Cytochrome c oxidase assembly factor 3 (5572121), Aedes aegypti

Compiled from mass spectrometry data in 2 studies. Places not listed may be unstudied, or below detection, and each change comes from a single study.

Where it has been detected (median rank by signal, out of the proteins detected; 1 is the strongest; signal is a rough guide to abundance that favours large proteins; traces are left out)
  midgut [no. 950 of 2900 (1 study)]
  testis (Aedes aegypti with Wolbachia pipientis) [no. 1200 of 2400 (1 study)]

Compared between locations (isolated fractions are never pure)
  early embryo vs testis — Aedes aegypti — quantified only in testis (n=3)